**Negative-ion lipid species detected in the McKinley canine cancer cell line**

The McKinley line, part of a panel of canine tumour cell lines, was grown in RPMI medium with fetal bovine serum and profiled by untargeted reversed-phase LC-MS lipidomics in negative ion mode. The panel was profiled to relate membrane lipid composition to sensitivity to ferroptosis, an iron-dependent cell death driven by peroxidation of polyunsaturated fatty acyl chains in phospholipids. Negative mode captures free fatty acids, phospholipids and lysophospholipids but not neutral storage lipids such as triglycerides or cholesteryl esters.

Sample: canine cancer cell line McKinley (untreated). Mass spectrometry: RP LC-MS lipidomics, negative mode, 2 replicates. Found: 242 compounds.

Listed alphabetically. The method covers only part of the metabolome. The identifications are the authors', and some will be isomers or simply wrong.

- Arachidonic acid
- CL 16:1_16:1_18:1_18:1
- CL 16:1_18:1_18:1_18:1
- CL 16:1_18:1_18:1_18:2
- CL 16:1_18:1_18:2_18:2
- CL 18:1_18:1_18:1_18:1
- CL 18:1_18:1_18:1_18:2
- CL 18:1_18:1_18:2_18:2
- DHA
- Eicosatrienoic acid
- FA 18:1
- LPC 16:0
- LPC 16:1
- LPC 18:0
- LPC 18:1
- LPE 16:0
- LPE 18:0
- LPE 18:1
- LPE 20:4
- LPE 22:4
- LPE 22:5
- LPE O-18:1
- LPE P-16:0
- LPE P-20:0
- LPG 18:1
- LPG 22:6
- LPI 18:1
- LPI 20:3
- LPI 20:4
- Palmitic acid
- PC 14:0_16:0
- PC 14:1_20:4
- PC 15:1_16:1
- PC 15:1_18:2
- PC 16:0_16:0
- PC 16:0_16:1
- PC 16:0_17:1
- PC 16:0_18:0
- PC 16:0_18:1
- PC 16:0_18:3
- PC 16:0_20:0
- PC 16:0_20:3
- PC 16:0_20:4
- PC 16:0_20:5
- PC 16:0_22:1
- PC 16:0_22:6
- PC 16:0_24:1
- PC 16:1_17:1
- PC 16:1_18:1
- PC 16:1_18:2
- PC 16:1_18:3
- PC 16:1_20:5
- PC 17:1_18:1
- PC 17:1_20:2
- PC 18:0_18:1
- PC 18:0_18:3
- PC 18:0_18:4
- PC 18:0_20:4
- PC 18:0_20:5
- PC 18:0_22:3
- PC 18:0_22:4
- PC 18:0_22:5
- PC 18:0_22:6
- PC 18:1_18:1
- PC 18:1_18:2
- PC 18:1_19:0
- PC 18:1_19:1
- PC 18:1_20:1
- PC 18:1_20:2
- PC 18:1_20:4
- PC 18:1_20:5
- PC 18:1_22:1
- PC 18:1_22:2
- PC 18:1_22:4
- PC 18:1_22:5
- PC 18:1_22:6
- PC 18:1_24:1
- PC 18:1_24:2
- PC 19:0_20:2
- PC 20:1_20:3
- PC 20:3_20:4
- PC 20:4_20:4
- PC O-16:0/14:0
- PC O-16:0/16:0
- PC O-16:0/16:1
- PC O-16:0/20:4
- PC O-16:0/22:1
- PC O-16:1/18:1
- PC O-18:0/16:0
- PC O-18:0/18:1
- PC O-18:0/20:4
- PC O-18:0/22:1
- PC O-18:0/22:4
- PC O-18:1/16:0
- PC O-18:1/16:1
- PC O-18:1/20:4
- PC O-20:0/16:0
- PC O-22:0/16:0
- PC P-16:0/20:4
- PC P-16:1/18:1
- PC P-16:1/20:4
- PC P-16:1/22:4
- PC P-18:1/20:4
- PE 16:0_16:1
- PE 16:0_18:1
- PE 16:0_18:3
- PE 16:0_20:3
- PE 16:0_20:4
- PE 16:0_20:5
- PE 16:0_22:6
- PE 16:1_18:1
- PE 17:0_20:3
- PE 17:0_20:4
- PE 17:1_18:1
- PE 18:0_18:1
- PE 18:0_18:2
- PE 18:0_20:1
- PE 18:0_20:2
- PE 18:0_20:4
- PE 18:0_20:5
- PE 18:0_22:4
- PE 18:0_22:5
- PE 18:0_22:6
- PE 18:0_24:4
- PE 18:0_24:5 (tentative)
- PE 18:1/18:1
- PE 18:1_18:2
- PE 18:1_19:0
- PE 18:1_20:1
- PE 18:1_20:4
- PE 18:1_20:5
- PE 18:1_22:0
- PE 18:1_22:1
- PE 18:1_22:6
- PE 18:1_24:0
- PE 18:2_24:1
- PE 19:0_20:2
- PE 20:0_20:4
- PE 20:2_22:2
- PE 20:4_22:0
- PE O-16:0/18:1
- PE O-16:0/20:2
- PE O-16:1/18:1
- PE O-18:0/16:0
- PE O-18:0/20:2
- PE O-18:0/22:2
- PE O-18:1/18:1
- PE O-18:1/20:1
- PE O-18:1/20:2
- PE O-18:1/22:0
- PE O-18:1/22:1
- PE O-18:1/22:2
- PE O-18:1/22:4
- PE O-20:1/22:4
- PE P-16:0/20:4
- PE P-16:0/20:5
- PE P-16:0/22:4
- PE P-16:1/20:4
- PE P-18:0/19:1
- PE P-18:0/20:4
- PE P-18:0/20:5
- PE P-18:0/22:5
- PE P-18:1/16:1
- PE P-18:1/18:1
- PE P-18:1/18:2
- PE P-18:1/20:2
- PE P-18:1/20:4
- PE P-18:1/20:5
- PE P-18:1/22:2
- PE P-18:1/22:4
- PE P-18:1/22:5
- PE P-18:1/22:6
- PE P-20:0/20:4
- PE P-20:0/22:6
- PE P-20:1/22:1
- PE P-20:1/22:2
- PE P-22:1/20:4
- PG 16:0_22:6
- PG 16:1_22:6
- PG 18:1/18:1
- PG 18:1_18:2
- PG 18:1_22:5
- PG 18:2_22:6
- PG 22:6_22:6
- PI 16:0_18:1
- PI 16:0_20:3
- PI 16:0_20:4
- PI 16:0_22:6
- PI 16:0_24:4
- PI 16:1_18:1
- PI 16:1_20:4
- PI 17:0_20:4
- PI 17:1_20:4
- PI 18:0_18:1
- PI 18:0_18:2
- PI 18:0_20:4
- PI 18:0_22:3
- PI 18:0_22:4
- PI 18:0_22:6
- PI 18:1_18:1
- PI 18:1_20:2
- PI 18:1_20:3
- PI 18:1_20:4
- PI 18:1_20:5
- PI 18:1_22:5
- PI 18:1_22:6
- PI O-18:1_20:4
- PS 16:0_16:1
- PS 16:0_20:3
- PS 16:1_18:1
- PS 17:1_18:0
- PS 18:0_18:1
- PS 18:0_20:1
- PS 18:0_20:2
- PS 18:0_20:3
- PS 18:0_22:4
- PS 18:0_24:6
- PS 18:1_18:1
- PS 18:1_18:2
- PS 18:1_18:4
- PS 18:1_19:1
- PS 18:1_20:4
- PS 18:1_22:0
- PS 18:1_22:1
- PS 18:1_24:0
- PS 18:1_24:1
- PS 18:2_20:3
- PS 19:1_20:4 (tentative)
- PS 20:1_20:2
- PS 20:3_20:3
- PS 20:3_20:4
- PS 20:3_22:5
- PS 20:3_22:6
- PS 20:4_24:1
- PS O-16:1_20:4
- PS O-18:1_16:1
- PS O-18:1_18:1
- PS O-18:1_20:4
- PS P-18:1_16:1
- PS P-18:1_18:1
- PS P-18:1_20:4
- Stearic acid

Phosphatidylethanolamine plasmalogens and ether lipids carrying arachidonate (20:4) or adrenate (22:4), such as PE P-18:0/20:4 and PE P-18:1/22:4, are among the species detected, the kind of polyunsaturated phospholipids that feed ferroptotic lipid peroxidation. The cardiolipin species detected are built from 16:1, 18:1 and 18:2 chains.